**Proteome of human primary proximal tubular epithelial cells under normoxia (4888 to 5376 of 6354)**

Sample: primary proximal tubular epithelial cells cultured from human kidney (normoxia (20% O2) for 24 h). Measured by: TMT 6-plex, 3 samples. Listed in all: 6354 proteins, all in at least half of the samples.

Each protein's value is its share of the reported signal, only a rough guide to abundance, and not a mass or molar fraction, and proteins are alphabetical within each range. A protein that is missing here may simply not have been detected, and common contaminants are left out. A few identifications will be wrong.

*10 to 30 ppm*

| gene name | name |
| --- | --- |
| AAMDC | Mth938 domain-containing protein |
| AASDHPPT | L-aminoadipate-semialdehyde dehydrogenase-phosphopantetheinyl transferase |
| ABCA2 | ATP-binding cassette sub-family A member 2 |
| ABHD5 | 1-acylglycerol-3-phosphate O-acyltransferase ABHD5 |
| ABI2 | Abl interactor 2 |
| ACAP2 | Arf-GAP with coiled-coil, ANK repeat and PH domain-containing protein 2 |
| ACTR8 | Actin-related protein 8 |
| ADCK5 | Uncharacterized aarF domain-containing protein kinase 5 |
| ADGRA3 | Adhesion G protein-coupled receptor A3 |
| ADGRE5 | Adhesion G protein-coupled receptor E5 |
| AEBP1 | Adipocyte enhancer-binding protein 1 |
| AHCYL2 | Adenosylhomocysteinase 3 |
| AKT1 | RAC-alpha serine/threonine-protein kinase |
| ALG12 | Dol-P-Man:Man(7)GlcNAc(2)-PP-Dol alpha-1,6-mannosyltransferase |
| ALKBH7 | Alpha-ketoglutarate-dependent dioxygenase alkB homolog 7, mitochondrial |
| ANK2 | Ankyrin-2 |
| ANKRD50 | Ankyrin repeat domain-containing protein 50 |
| AP1G2 | AP-1 complex subunit gamma-like 2 |
| APCS | Serum amyloid P-component |
| APOE | Apolipoprotein E |
| APOL6 | Apolipoprotein L6 |
| ARAP1 | Arf-GAP with Rho-GAP domain, ANK repeat and PH domain-containing protein 1 |
| AREL1 | Apoptosis-resistant E3 ubiquitin protein ligase 1 |
| ARFGEF2 | Brefeldin A-inhibited guanine nucleotide-exchange protein 2 |
| ARHGAP5 | Rho GTPase-activating protein 5 |
| ARIH1 | E3 ubiquitin-protein ligase ARIH1 |
| ARL4C | ADP-ribosylation factor-like protein 4C |
| ARL5B | ADP-ribosylation factor-like protein 5B |
| ARMC8 | Armadillo repeat-containing protein 8 |
| ARMH3 | Armadillo-like helical domain-containing protein 3 |
| ARSK | Arylsulfatase K |
| ASCC1 | Activating signal cointegrator 1 complex subunit 1 |
| ATAD2 | ATPase family AAA domain-containing protein 2 |
| ATF7 | Cyclic AMP-dependent transcription factor ATF-7 |
| ATG16L1 | Autophagy-related protein 16-1 |
| ATM | Serine-protein kinase ATM |
| BACE1 | Beta-secretase 1 |
| BCCIP | BRCA2 and CDKN1A-interacting protein |
| BCHE | Cholinesterase |
| BIRC2 | Baculoviral IAP repeat-containing protein 2 |
| BLOC1S1 | Biogenesis of lysosome-related organelles complex 1 subunit 1 |
| BNC2 | Zinc finger protein basonuclin-2 |
| BRCC3 | Lys-63-specific deubiquitinase BRCC36 |
| BRI3 | Membrane protein BRI3 |
| BTBD1 | BTB/POZ domain-containing protein 1 |
| C11orf52 | Uncharacterized protein C11orf52 |
| C11orf68 | UPF0696 protein C11orf68 |
| C3orf33 | Protein C3orf33 |
| CAMSAP1 | Calmodulin-regulated spectrin-associated protein 1 |
| CARD19 | Caspase recruitment domain-containing protein 19 |
| CASC3 | Protein CASC3 |
| CCDC102A | Coiled-coil domain-containing protein 102A |
| CCM2 | Cerebral cavernous malformations 2 protein |
| CDC37L1 | Hsp90 co-chaperone Cdc37-like 1 |
| CDK12 | Cyclin-dependent kinase 12 |
| CDK4 | Cyclin-dependent kinase 4 |
| CEP170 | Centrosomal protein of 170 kDa |
| CEP192 | Centrosomal protein of 192 kDa |
| CEP63 | Centrosomal protein of 63 kDa |
| CERS5 | Ceramide synthase 5 |
| CGGBP1 | CGG triplet repeat-binding protein 1 |
| CGN | Cingulin |
| CHAF1A | Chromatin assembly factor 1 subunit A |
| CHPT1 | Cholinephosphotransferase 1 |
| CHST2 | Carbohydrate sulfotransferase 2 |
| CIAO2B | Cytosolic iron-sulfur assembly component 2B |
| CLDN12 | Claudin-12 |
| CLMN | Calmin |
| CLN3 | Battenin |
| CNNM2 | Metal transporter CNNM2 |
| CNST | Consortin |
| COG2 | Conserved oligomeric Golgi complex subunit 2 |
| COG3 | Conserved oligomeric Golgi complex subunit 3 |
| COMMD7 | COMM domain-containing protein 7 |
| COPZ2 | Coatomer subunit zeta-2 |
| CORO2B | Coronin-2B |
| COX6A1 | Cytochrome c oxidase subunit 6A1, mitochondrial |
| COX7A1 | Cytochrome c oxidase subunit 7A1, mitochondrial |
| CPE | Carboxypeptidase E |
| CPNE2 | Copine-2 |
| CSNK1G2 | Casein kinase I isoform gamma-2 |
| CSTB | Cystatin-B |
| CTSO | Cathepsin O |
| CTSV | Cathepsin L2 |
| CUTA | Protein CutA |
| CWC25 | Pre-mRNA-splicing factor CWC25 homolog |
| CYSTM1 | Cysteine-rich and transmembrane domain-containing protein 1 |
| CZIB | CXXC motif containing zinc binding protein |
| DDB2 | DNA damage-binding protein 2 |
| DHDDS | Dehydrodolichyl diphosphate synthase complex subunit DHDDS |
| DHX34 | Probable ATP-dependent RNA helicase DHX34 |
| DLG3 | Discs, large homolog 3 (Neuroendocrine-dlg, Drosophila), isoform CRA_b |
| DLG5 | Disks large homolog 5 |
| DNTTIP1 | Deoxynucleotidyltransferase terminal-interacting protein 1 |
| DPCD | Protein DPCD |
| DROSHA | Ribonuclease 3 |
| DTNB | Dystrobrevin beta |
| DUS2 | tRNA-dihydrouridine(20) synthase [NAD(P)+]-like |
| DYM | Dymeclin |
| EDEM2 | ER degradation-enhancing alpha-mannosidase-like protein 2 |
| EFNB3 | Ephrin-B3 |
| EIF2B3 | Translation initiation factor eIF2B subunit gamma |
| EMB | Embigin |
| ENG | Endoglin |
| ENPP4 | Bis(5'-adenosyl)-triphosphatase ENPP4 |
| EPHB1 | Ephrin type-B receptor 1 |
| EPHX4 | Epoxide hydrolase 4 |
| ERAL1 | GTPase Era, mitochondrial |
| ERCC6 | DNA excision repair protein ERCC-6 |
| EVC2 | Limbin |
| FAM20C | Extracellular serine/threonine protein kinase FAM20C |
| FBXO22 | F-box only protein 22 |
| FILIP1L | Filamin A-interacting protein 1-like |
| FKBP14 | Peptidyl-prolyl cis-trans isomerase FKBP14 |
| FLCN | Folliculin |
| FSBP | Fibrinogen silencer-binding protein |
| FUT11 | GDP-fucose protein O-fucosyltransferase 4 |
| GABARAP | Gamma-aminobutyric acid receptor-associated protein |
| GABPA | GA-binding protein alpha chain |
| GALM | Galactose mutarotase |
| GALNT4 | Polypeptide N-acetylgalactosaminyltransferase 4 |
| GBA2 | Non-lysosomal glucosylceramidase |
| GGA2 | ADP-ribosylation factor-binding protein GGA2 |
| GGPS1 | Geranylgeranyl pyrophosphate synthase |
| GIT1 | ARF GTPase-activating protein GIT1 |
| GLIS3 | Zinc finger protein GLIS3 |
| GLTP | Glycolipid transfer protein |
| GLUL | Glutamine synthetase |
| GNE | Bifunctional UDP-N-acetylglucosamine 2-epimerase/N-acetylmannosamine kinase |
| GNG7 | Guanine nucleotide-binding protein G(I)/G(S)/G(O) subunit gamma-7 |
| GPALPP1 | GPALPP motifs-containing protein 1 |
| GPR176 | G-protein coupled receptor 176 |
| GRAMD4 | GRAM domain-containing protein 4 |
| GRPEL2 | GrpE protein homolog 2, mitochondrial |
| HEATR5B | HEAT repeat-containing protein 5B |
| HERPUD1 | Homocysteine-responsive endoplasmic reticulum-resident ubiquitin-like domain member 1 protein |
| HINT3 | Adenosine 5'-monophosphoramidase HINT3 |
| HOXD8 | Homeobox protein Hox-D8 |
| HS1BP3 | HCLS1-binding protein 3 |
| IFT140 | Intraflagellar transport protein 140 homolog |
| IFT172 | Intraflagellar transport protein 172 homolog |
| IGSF1 | Immunoglobulin superfamily member 1 |
| IKBKG | NF-kappa-B essential modulator |
| ILKAP | Integrin-linked kinase-associated serine/threonine phosphatase 2C |
| IMMP1L | Mitochondrial inner membrane protease subunit 1 |
| IMPA1 | Inositol monophosphatase 1 |
| IMPDH1 | Inosine-5'-monophosphate dehydrogenase 1 |
| INO80 | Chromatin-remodeling ATPase INO80 |
| INPPL1 | Phosphatidylinositol 3,4,5-trisphosphate 5-phosphatase 2 |
| INTS11 | Integrator complex subunit 11 |
| INTS15 | Integrator complex subunit 15 |
| IRF9 | Interferon regulatory factor 9 |
| ISG20L2 | Interferon-stimulated 20 kDa exonuclease-like 2 |
| ISYNA1 | Inositol-3-phosphate synthase 1 |
| KAT6A | Histone acetyltransferase KAT6A |
| KAZN | Kazrin |
| KCNK6 | Potassium channel subfamily K member 6 |
| KCTD14 | BTB/POZ domain-containing protein KCTD14 |
| KDM1B | Lysine-specific histone demethylase 2 |
| KIAA1671 | Uncharacterized protein KIAA1671 |
| KITLG | Kit ligand |
| KMT2A | Histone-lysine N-methyltransferase 2A |
| KPNA3 | Importin subunit alpha-4 |
| KPNA6 | Importin subunit alpha-7 |
| KRAS | GTPase KRas |
| LARGE1 | Xylosyl- and glucuronyltransferase LARGE1 |
| LEO1 | RNA polymerase-associated protein LEO1 |
| LGR4 | Leucine-rich repeat-containing G-protein coupled receptor 4 |
| LHFPL2 | LHFPL tetraspan subfamily member 2 protein |
| LIAS | Lipoyl synthase, mitochondrial |
| LRIG3 | Leucine-rich repeats and immunoglobulin-like domains protein 3 |
| LRRC41 | Leucine-rich repeat-containing protein 41 |
| LRSAM1 | E3 ubiquitin-protein ligase LRSAM1 |
| LSM12 | Protein LSM12 |
| LYRM7 | Complex III assembly factor LYRM7 |
| LZTFL1 | Leucine zipper transcription factor-like protein 1 |
| MAD1L1 | Mitotic spindle assembly checkpoint protein MAD1 |
| MAPK14 | Mitogen-activated protein kinase 14 |
| MAPRE2 | Microtubule-associated protein RP/EB family member 2 |
| MBOAT1 | Membrane-bound glycerophospholipid O-acyltransferase 1 |
| MCL1 | Induced myeloid leukemia cell differentiation protein Mcl-1 |
| MCOLN1 | Mucolipin-1 |
| MCTP2 | Multiple C2 and transmembrane domain-containing protein 2 |
| MOB3A | MOB kinase activator 3A |
| MOSPD1 | Motile sperm domain-containing protein 1 |
| MRI1 | Methylthioribose-1-phosphate isomerase |
| MRPL52 | Large ribosomal subunit protein mL52 |
| MTFMT | Methionyl-tRNA formyltransferase, mitochondrial |
| MTMR9 | Myotubularin-related protein 9 |
| MTRFR | Mitochondrial translation release factor in rescue |
| MVB12A | Multivesicular body subunit 12A |
| MYRF | Myelin regulatory factor |
| NAPRT | Nicotinate phosphoribosyltransferase |
| NCAPD2 | Condensin complex subunit 1 |
| NCKIPSD | NCK-interacting protein with SH3 domain |
| NEK6 | Serine/threonine-protein kinase Nek6 |
| NEMP2 | Nuclear envelope integral membrane protein 2 |
| NFAT5 | Nuclear factor of activated T-cells 5 |
| NFATC3 | Nuclear factor of activated T-cells, cytoplasmic 3 |
| NFIL3 | Nuclear factor interleukin-3-regulated protein |
| NOP10 | H/ACA ribonucleoprotein complex subunit 3 |
| NR2C1 | Nuclear receptor subfamily 2 group C member 1 |
| NRBP1 | Nuclear receptor-binding protein |
| NRD1 | Nardilysin |
| NRF1 | Nuclear respiratory factor 1 |
| NRSN2 | Neurensin-2 |
| NTN4 | Netrin-4 |
| NUBP1 | Cytosolic Fe-S cluster assembly factor NUBP1 |
| NUP50 | Nuclear pore complex protein Nup50 |
| NXN | Nucleoredoxin |
| OBSL1 | Obscurin-like protein 1 |
| ODF2 | Outer dense fiber protein 2 |
| ORC5 | Origin recognition complex subunit 5 |
| OSBPL5 | Oxysterol-binding protein-related protein 5 |
| OVCA2 | Esterase OVCA2 |
| OXNAD1 | Oxidoreductase NAD-binding domain-containing protein 1 |
| OXR1 | Oxidation resistance protein 1 |
| PACS1 | Phosphofurin acidic cluster sorting protein 1 |
| PALM3 | Paralemmin-3 |
| PAQR4 | Progestin and adipoQ receptor family member 4 |
| PARP10 | Poly [ADP-ribose] polymerase |
| PARVB | Beta-parvin |
| PCDHGC3 | Protocadherin gamma-C3 |
| PCTP | Phosphatidylcholine transfer protein |
| PDZD11 | PDZ domain-containing protein 11 |
| PGAP1 | GPI inositol-deacylase |
| PIAS1 | E3 SUMO-protein ligase PIAS1 |
| PIP4P2 | Type 2 phosphatidylinositol 4,5-bisphosphate 4-phosphatase |
| PITHD1 | PITH domain-containing protein 1 |
| PLAT | Tissue-type plasminogen activator |
| PLEKHA1 | Pleckstrin homology domain-containing family A member 1 |
| PLPP2 | Phospholipid phosphatase 2 |
| PLXND1 | Plexin-D1 |
| POLD1 | DNA polymerase |
| POLR2F | DNA-directed RNA polymerases I, II, and III subunit RPABC2 |
| POLR2J3 | DNA-directed RNA polymerase II subunit RPB11-b2 |
| PORCN | Protein-serine O-palmitoleoyltransferase porcupine |
| PPM1B | Protein phosphatase 1B |
| PPM1H | Protein phosphatase 1H |
| PPP1R9A | Neurabin-1 |
| PPP2R5A | Serine/threonine-protein phosphatase 2A 56 kDa regulatory subunit alpha isoform |
| PPP4C | Serine/threonine-protein phosphatase 4 catalytic subunit |
| PPP4R1 | Serine/threonine-protein phosphatase 4 regulatory subunit 1 |
| PPP4R3A | Serine/threonine-protein phosphatase 4 regulatory subunit 3A |
| PRKD1 | Serine/threonine-protein kinase D |
| PTPN14 | Tyrosine-protein phosphatase non-receptor type 14 |
| PTPN9 | Tyrosine-protein phosphatase non-receptor type 9 |
| PTPRE | Receptor-type tyrosine-protein phosphatase epsilon |
| PTPRU | Receptor-type tyrosine-protein phosphatase U |
| PXMP4 | Peroxisomal membrane protein 4 |
| RAB2B | Ras-related protein Rab-2B |
| RAB38 | Ras-related protein Rab-38 |
| RAI1 | Retinoic acid-induced protein 1 |
| RALGAPB | Ral GTPase-activating protein subunit beta |
| RAP2A | Ras-related protein Rap-2a |
| RBBP7 | Histone-binding protein RBBP7 |
| RBCK1 | RanBP-type and C3HC4-type zinc finger-containing protein 1 |
| RBP1 | Retinol-binding protein 1 |
| RC3H1 | Roquin-1 |
| RCE1 | CAAX prenyl protease 2 |
| RFC5 | Replication factor C subunit 5 |
| RFK | Riboflavin kinase |
| RHOQ | Rho-related GTP-binding protein RhoQ |
| RIC1 | Guanine nucleotide exchange factor subunit RIC1 |
| RIMOC1 | RAB7A-interacting MON1-CCZ1 complex subunit 1 |
| RIPK1 | Receptor-interacting serine/threonine-protein kinase 1 |
| RIPK2 | Receptor-interacting serine/threonine-protein kinase 2 |
| RNASEH1 | Ribonuclease H1 |
| RNASEK-C17orf49 | Protein RNASEK-C17orf49 |
| RNASEL | 2-5A-dependent ribonuclease |
| RNF114 | E3 ubiquitin-protein ligase RNF114 |
| RNF20 | E3 ubiquitin-protein ligase BRE1A |
| RNLS | Renalase |
| RSRC1 | Serine/Arginine-related protein 53 |
| RXRB | Retinoic acid receptor RXR-beta |
| SALL1 | Sal-like protein 1 |
| SAP30 | Histone deacetylase complex subunit SAP30 |
| SCAF8 | SR-related and CTD-associated factor 8 |
| SCARA3 | Scavenger receptor class A member 3 |
| SCD5 | Stearoyl-CoA desaturase 5 |
| SCEL | Sciellin |
| SDHAF3 | Succinate dehydrogenase assembly factor 3, mitochondrial |
| SDHC | Succinate dehydrogenase cytochrome b560 subunit, mitochondrial |
| SDK1 | Protein sidekick-1 |
| SEC61A2 | Protein transport protein Sec61 subunit alpha isoform 2 |
| SENP1 | Sentrin-specific protease 1 |
| SERINC3 | Serine incorporator 3 |
| SERPINB9 | Serpin B9 |
| SETD9 | SET domain-containing protein 9 |
| SHISA2 | Protein shisa-2 homolog |
| SHKBP1 | SH3KBP1-binding protein 1 |
| SIM2 | Single-minded homolog 2 |
| SIPA1 | Signal-induced proliferation-associated protein 1 |
| SIRT2 | NAD-dependent protein deacetylase sirtuin-2 |
| SIRT6 | NAD-dependent protein deacylase sirtuin-6 |
| SLC12A8 | Solute carrier family 12 member 8 |
| SLC22A3 | Solute carrier family 22 member 3 |
| SLC25A21 | Mitochondrial 2-oxodicarboxylate carrier |
| SLC25A31 | ADP/ATP translocase 4 |
| SLC26A6 | Solute carrier family 26 member 6 |
| SLC38A9 | Neutral amino acid transporter 9 |
| SLC39A1 | Zinc transporter ZIP1 |
| SLC5A3 | Sodium/myo-inositol cotransporter |
| SLC9A7 | Sodium/hydrogen exchanger 7 |
| SLC9B2 | Sodium/hydrogen exchanger 9B2 |
| SLCO2A1 | Solute carrier organic anion transporter family member 2A1 |
| SMAD4 | Mothers against decapentaplegic homolog 4 |
| SMAGP | Small cell adhesion glycoprotein |
| SMAP | Small acidic protein |
| SMTN | Smoothelin |
| SNIP1 | Smad nuclear-interacting protein 1 |
| SOD3 | Extracellular superoxide dismutase [Cu-Zn] |
| SORBS2 | Sorbin and SH3 domain-containing protein 2 |
| SPAG1 | Sperm-associated antigen 1 |
| SPRYD3 | SPRY domain-containing protein 3 |
| SRCAP | Helicase SRCAP |
| SSH3 | Protein phosphatase Slingshot homolog 3 |
| ST3GAL4 | CMP-N-acetylneuraminate-beta-galactosamide-alpha-2,3-sialyltransferase 4 |
| STARD13 | StAR-related lipid transfer protein 13 |
| STARD7 | StAR-related lipid transfer protein 7, mitochondrial |
| STMN4 | Stathmin-4 |
| SUMF1 | Formylglycine-generating enzyme |
| SUSD1 | Sushi domain-containing protein 1 |
| SV2A | Synaptic vesicle glycoprotein 2A |
| TAF12 | Transcription initiation factor TFIID subunit 12 |
| TAF6 | Transcription initiation factor TFIID subunit 6 |
| TAF9 | Transcription initiation factor TFIID subunit 9 |
| TBC1D13 | TBC1 domain family member 13 |
| THY1 | Thy-1 membrane glycoprotein |
| TIGAR | Fructose-2,6-bisphosphatase TIGAR |
| TMA16 | Translation machinery-associated protein 16 |
| TMEM104 | Transmembrane protein 104 |
| TMEM106A | Transmembrane protein 106A |
| TMEM167B | Protein kish-B |
| TMEM175 | Endosomal/lysosomal proton channel TMEM175 |
| TMEM234 | Transmembrane protein 234 |
| TMEM39B | Transmembrane protein 39B |
| TMEM53 | Transmembrane protein 53 |
| TMEM9B | Transmembrane protein 9B |
| TNFRSF10D | Tumor necrosis factor receptor superfamily member 10D |
| TNIP1 | TNFAIP3-interacting protein 1 |
| TRAPPC9 | Trafficking protein particle complex subunit 9 |
| TREX1 | Three-prime repair exonuclease 1 |
| TRIM22 | E3 ubiquitin-protein ligase TRIM22 |
| TRIM3 | Tripartite motif-containing protein 3 |
| TRMT1 | tRNA (guanine(26)-N(2))-dimethyltransferase |
| TRMT1L | tRNA (guanine(27)-N(2))-dimethyltransferase |
| TRMT2A | tRNA (uracil-5-)-methyltransferase homolog A |
| TSSC4 | U5 small nuclear ribonucleoprotein TSSC4 |
| TTC27 | Tetratricopeptide repeat protein 27 |
| TTC4 | Tetratricopeptide repeat domain 4, isoform CRA_a |
| TTI2 | TELO2-interacting protein 2 |
| TUSC1 | Tumor suppressor candidate gene 1 protein |
| UBE2E2 | Ubiquitin-conjugating enzyme E2 E2 |
| UBE2J2 | Ubiquitin-conjugating enzyme E2 J2 |
| UBE2R2 | Ubiquitin-conjugating enzyme E2 R2 |
| UBL4A | Ubiquitin-like protein 4A |
| UBR2 | E3 ubiquitin-protein ligase UBR2 |
| UPP1 | Uridine phosphorylase 1 |
| USF2 | Upstream stimulatory factor 2 |
| USP16 | Ubiquitin carboxyl-terminal hydrolase 16 |
| USP19 | Ubiquitin carboxyl-terminal hydrolase 19 |
| USP4 | Ubiquitin carboxyl-terminal hydrolase 4 |
| VPS26C | Vacuolar protein sorting-associated protein 26C |
| VPS51 | Vacuolar protein sorting-associated protein 51 homolog |
| VPS8 | Vacuolar protein sorting-associated protein 8 homolog |
| WASHC3 | WASH complex subunit 3 |
| WDR20 | WD repeat-containing protein 20 |
| WDR37 | WD repeat-containing protein 37 |
| WHAMM | WASP homolog-associated protein with actin, membranes and microtubules |
| WRNIP1 | ATPase WRNIP1 |
| WWC2 | Protein WWC2 |
| XIAP | E3 ubiquitin-protein ligase XIAP |
| YTHDC2 | 3'-5' RNA helicase YTHDC2 |
| ZBTB4 | Zinc finger and BTB domain-containing protein 4 |
| ZC3HAV1L | Zinc finger CCCH-type antiviral protein 1-like |
| ZCCHC9 | Zinc finger CCHC domain-containing protein 9 |
| ZDHHC18 | Palmitoyltransferase ZDHHC18 |
| ZFHX4 | Zinc finger homeobox protein 4 |
| ZFPL1 | Zinc finger protein-like 1 |
| ZFX | Zinc finger X-chromosomal protein |
| ZKSCAN1 | Zinc finger protein with KRAB and SCAN domains 1 |
| ZNF207 | BUB3-interacting and GLEBS motif-containing protein ZNF207 |
| ZNF428 | Zinc finger protein 428 |
| ZNF524 | Zinc finger protein 524 |
| ZNFX1 | NFX1-type zinc finger-containing protein 1 |
| ZPR1 | Zinc finger protein ZPR1 |
| ZWILCH | Protein zwilch homolog |
| ZZEF1 | Zinc finger ZZ-type and EF-hand domain-containing protein 1 |

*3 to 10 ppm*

| gene | description |
| --- | --- |
| ADCY6 | Adenylate cyclase type 6 |
| AHR | Aryl hydrocarbon receptor |
| AJUBA | LIM domain-containing protein ajuba |
| APOBEC3B | DNA dC->dU-editing enzyme APOBEC-3B |
| ARHGAP12 | Rho GTPase-activating protein 12 |
| ATP7B | Copper-transporting ATPase 2 |
| ATXN3 | Ataxin-3 |
| B4GALT5 | Beta-1,4-galactosyltransferase 5 |
| BCL2L12 | Bcl-2-like protein 12 |
| BCR | Breakpoint cluster region protein |
| BECN1 | Beclin-1 |
| BOLA1 | BolA-like protein 1 |
| CA5B | Carbonic anhydrase 5B, mitochondrial |
| CAP2 | Adenylyl cyclase-associated protein 2 |
| CBLL1 | E3 ubiquitin-protein ligase Hakai |
| CCZ1B | Vacuolar fusion protein CCZ1 homolog B |
| CEP44 | Centrosomal protein of 44 kDa |
| CINP | Cyclin-dependent kinase 2-interacting protein |
| COMMD4 | COMM domain-containing protein 4 |
| COQ7 | NADPH-dependent 3-demethoxyubiquinone 3-hydroxylase, mitochondrial |
| CPTP | Ceramide-1-phosphate transfer protein |
| CTBP1 | C-terminal-binding protein 1 |
| CWF19L1 | CWF19-like protein 1 |
| DAP | Death-associated protein 1 |
| DCTN6 | Dynactin subunit 6 |
| DDO | D-aspartate oxidase |
| DHX57 | Putative ATP-dependent RNA helicase DHX57 |
| DICER1 | Endoribonuclease Dicer |
| DNAJB2 | DnaJ homolog subfamily B member 2 |
| EDC3 | Enhancer of mRNA-decapping protein 3 |
| EFEMP2 | EGF-containing fibulin-like extracellular matrix protein 2 |
| EIF4ENIF1 | Eukaryotic translation initiation factor 4E transporter |
| EPHA4 | Ephrin type-A receptor 4 |
| ESS2 | Splicing factor ESS-2 homolog |
| EXOC6 | Exocyst complex component 6 |
| FAM120B | Constitutive coactivator of peroxisome proliferator-activated receptor gamma |
| FBXO4 | F-box only protein 4 |
| FCSK | L-fucose kinase |
| FOCAD | Focadhesin |
| FRG1 | Protein FRG1 |
| FURIN | Furin |
| GALT | Galactose-1-phosphate uridylyltransferase |
| GGCT | Gamma-glutamylcyclotransferase |
| GJC1 | Gap junction gamma-1 protein |
| HAUS5 | HAUS augmin-like complex subunit 5 |
| HECTD1 | E3 ubiquitin-protein ligase HECTD1 |
| HLA-DMB | HLA class II histocompatibility antigen, DM beta chain |
| HLCS | Biotin--protein ligase |
| IGBP1 | Immunoglobulin-binding protein 1 |
| JADE3 | Protein Jade-3 |
| LRRC32 | Transforming growth factor beta activator LRRC32 |
| LTBR | Tumor necrosis factor receptor superfamily member 3 |
| MAP3K4 | Mitogen-activated protein kinase kinase kinase 4 |
| MAX | Protein max |
| MBD3 | Methyl-CpG-binding domain protein 3 |
| MED4 | Mediator of RNA polymerase II transcription subunit 4 |
| MEMO1 | Protein MEMO1 |
| MICA | MHC class I polypeptide-related sequence A |
| MKKS | Alternative protein MKKS |
| MMP2 | 72 kDa type IV collagenase |
| MYH11 | Myosin heavy chain 11 smooth muscle isoform |
| NAV1 | Neuron navigator 1 |
| NEMP1 | Nuclear envelope integral membrane protein 1 |
| NME7 | Nucleoside diphosphate kinase homolog 7 |
| NRBP2 | Nuclear receptor-binding protein 2 |
| NSD2 | Histone-lysine N-methyltransferase NSD2 |
| NSMCE4A | Non-structural maintenance of chromosomes element 4 homolog A |
| NUDCD2 | NudC domain-containing protein 2 |
| OSBPL11 | Oxysterol-binding protein-related protein 11 |
| OTUD6B | OTU domain containing 6B, isoform CRA_b |
| PANK4 | 4'-phosphopantetheine phosphatase |
| PBK | Lymphokine-activated killer T-cell-originated protein kinase |
| PEX26 | Peroxisome assembly protein 26 |
| PIK3CD | Phosphatidylinositol 4,5-bisphosphate 3-kinase catalytic subunit delta isoform |
| PLAAT3 | Phospholipase A and acyltransferase 3 |
| POLR2D | DNA-directed RNA polymerase II subunit RPB4 |
| PPCS | Phosphopantothenate--cysteine ligase |
| PPIL3 | Peptidyl-prolyl cis-trans isomerase |
| PRRC2B | Protein PRRC2B |
| PSMG1 | Proteasome assembly chaperone 1 |
| RBBP9 | Serine hydrolase RBBP9 |
| RNF40 | E3 ubiquitin-protein ligase BRE1B |
| SAAL1 | Protein SAAL1 |
| SLITRK4 | SLIT and NTRK-like protein 4 |
| SMO | Protein smoothened |
| SNX13 | Sorting nexin-13 |
| SPNS2 | Sphingosine-1-phosphate transporter SPNS2 |
| SYTL4 | Synaptotagmin-like protein 4 |
| TDP1 | Tyrosyl-DNA phosphodiesterase 1 |
| TH1L | Negative elongation factor C/D |
| TRIM13 | E3 ubiquitin-protein ligase TRIM13 |
| TRMT61A | tRNA (adenine(58)-N(1))-methyltransferase catalytic subunit TRMT61A |
| TXNDC11 | Thioredoxin domain-containing protein 11 |
| TYK2 | Non-receptor tyrosine-protein kinase TYK2 |
| UBAP1 | Ubiquitin-associated protein 1 |
| VPS37A | Vacuolar protein sorting-associated protein 37A |
| WDFY2 | WD repeat and FYVE domain-containing protein 2 |
| WDR7 | WD repeat-containing protein 7 |
| WWOX | WW domain-containing oxidoreductase |
| ZNF655 | Zinc finger protein 655 |